# CIAPIN1 (Anamorsin), Cavia porcellus

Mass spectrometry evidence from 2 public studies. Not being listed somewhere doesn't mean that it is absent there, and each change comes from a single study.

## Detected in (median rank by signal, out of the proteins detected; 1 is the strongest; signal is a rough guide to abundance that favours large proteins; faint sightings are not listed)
- retina  #1100 of 6600 (1 study)
- choroid  #1600 of 6700 (1 study)
- sclera  #1700 of 6100 (1 study)

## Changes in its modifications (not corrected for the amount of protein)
- S311 phosphorylation (XP_003472116.1): left ventricle free wall of guinea pig hearts | SB p38 inhibitor treatment vs no inhibitor, both in aortic constriction plus isoproterenol heart failure | 1.5× lower (n=4)